Protein cargo of extracellular vesicles from resting human natural killer cells [1-175 of 702]

Natural killer cells are innate lymphocytes that kill infected or transformed cells without antigen-specific receptors. Here they were isolated from donor blood and cultured without activation in serum-free medium. Vesicles released over 48 hours were purified from the medium by size-exclusion chromatography.

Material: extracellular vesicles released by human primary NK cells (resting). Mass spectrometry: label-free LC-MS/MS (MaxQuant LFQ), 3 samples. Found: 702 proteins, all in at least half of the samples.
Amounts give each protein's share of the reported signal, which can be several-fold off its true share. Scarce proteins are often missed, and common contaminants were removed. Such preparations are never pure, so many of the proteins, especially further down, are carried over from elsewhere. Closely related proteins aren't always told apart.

ACTG1; 11%
ANXA6; 8.2%
H4C1; 4%
H2BC13/H2BC14/H2BC15/…; 3.7%
MSN; 3.2%
PTPRC; 2.8%
HLA-A; 2.6%
B2M; 2.3%
H2AC18/H2AC20; 2.3%
H3C15; 2.1%
ITGAL; 1.7%
ITGB2; 1.7%
HLA-B; 1.7%
MYH9; 1.5%
ANXA2/ANXA2P2; 1.2%
LCP1; 1%
FLNA; 0.97%
GNAI2; 0.93%
ANXA1; 0.91%
GAPDH; 0.84%
CFL1; 0.81%
RAP1B; 0.74%
PFN1; 0.72%
TUBA1B; 0.66%
CORO1A; 0.62%
CALM3/CALM2/CALM1; 0.59%
YWHAZ; 0.59%
ENO1; 0.58%
GNB1; 0.58%
EEF1A1/EEF1A1P5; 0.55%
CLIC1; 0.55%
CLTC; 0.55%
PKM; 0.52%
HSP90AB1; 0.52%
HSPA8; 0.52%
ITGA4; 0.52%
ACTC1/ACTG2/ACTA2/…; 0.51%
EHD1; 0.49%
RPS27A; 0.49%
IQGAP1; 0.49%
CD44; 0.49%
CD53; 0.43%
TLN1; 0.43%
MYO1G; 0.42%
ICAM1; 0.4%
RAC2; 0.39%
SLC1A5; 0.37%
VIM; 0.35%
HLA-C; 0.34%
H1-2; 0.33%
PTPN6; 0.32%
CD81; 0.31%
ACTN4; 0.31%
CD247; 0.31%
SPN; 0.3%
ANXA4; 0.29%
ITGB1; 0.29%
TUBB4B; 0.28%
PPIA; 0.27%
SLC1A4; 0.27%
SDCBP; 0.26%
ANXA5; 0.26%
ATP1A1; 0.26%
WDR1; 0.26%
ANXA11; 0.26%
NHERF1; 0.26%
ACTR3; 0.25%
CD48; 0.25%
ARHGDIB; 0.25%
ALDOA; 0.25%
ITGAM; 0.25%
RHOA; 0.24%
ADGRE5; 0.24%
CD82; 0.24%
CDC42; 0.23%
GLIPR2; 0.23%
C16orf54; 0.23%
EEF2; 0.23%
MVP; 0.21%
CAP1; 0.21%
STOM; 0.2%
FASN; 0.2%
ICAM3; 0.2%
RPS8; 0.2%
CIB1; 0.19%
H3-7; 0.19%
PTPRCAP; 0.19%
ADAM10; 0.19%
IGSF8; 0.19%
HLA-DRA; 0.19%
LCK; 0.19%
SLC3A2; 0.19%
EZR; 0.18%
UBE2V1; 0.18%
RHOG; 0.18%
PGK1; 0.18%
HLA-DRB1; 0.17%
TUBB; 0.17%
ARF1; 0.17%
TPM3; 0.16%
RPS9; 0.16%
RAB8A; 0.16%
SELPLG; 0.16%
RPS3; 0.15%
YWHAB; 0.14%
FERMT3; 0.14%
PRF1; 0.14%
EIF4A1; 0.13%
TSPAN14; 0.13%
CD37; 0.13%
MYL6; 0.12%
MS4A1; 0.12%
VCP; 0.12%
HSP90AA1; 0.12%
TMC6; 0.12%
GNG2; 0.12%
SLC44A2; 0.12%
HNRNPU; 0.12%
LYN; 0.12%
RPL4; 0.12%
ACTR2; 0.11%
NUMA1; 0.11%
ARF6; 0.11%
RPSA; 0.11%
DIP2B; 0.11%
RPS2; 0.11%
CD2; 0.11%
ARPC2; 0.11%
GDI2; 0.1%
FMNL1; 0.1%
GNAI3; 0.1%
ARPC1B; 0.1%
RPS4X; 0.1%
GNB2; 0.099%
SLC2A3/SLC2A14; 0.098%
PDCD6IP; 0.098%
RPL7; 0.097%
STK10; 0.096%
PECAM1; 0.095%
DOCK10; 0.094%
ARPC4; 0.094%
RAB35; 0.091%
RPL3; 0.09%
RPL7A; 0.089%
CYRIB; 0.089%
HNRNPA2B1; 0.089%
RPL18; 0.088%
RACK1; 0.086%
RPL6; 0.085%
TPI1; 0.085%
TMC8; 0.085%
EIF3L; 0.083%
RAN; 0.082%
ATP2B4; 0.081%
NCAM1; 0.081%
IQGAP2; 0.081%
LDHA; 0.08%
CAPZA1; 0.08%
CD38; 0.08%
FLOT1; 0.079%
RPS18; 0.079%
CYFIP2; 0.077%
PPP1CA; 0.077%
BSG; 0.076%
RAB8B; 0.075%
UBA1; 0.075%
LGALS1; 0.075%
RPS26/RPS26P11; 0.075%
FCER1G; 0.074%
CD47; 0.073%
RAP2C; 0.073%
RPS3A; 0.071%
BST2; 0.071%
BASP1; 0.071%
RPS16; 0.07%

Besides actin and annexin A6, the adhesion integrins ITGAL and ITGB2 (LFA-1) and ITGA4 rank high, together with ICAM1, talin-1 and CD45. These reflect the adhesive surface of NK cells. The NK-associated adaptor SH2D1B (EAT-2) is detected further down.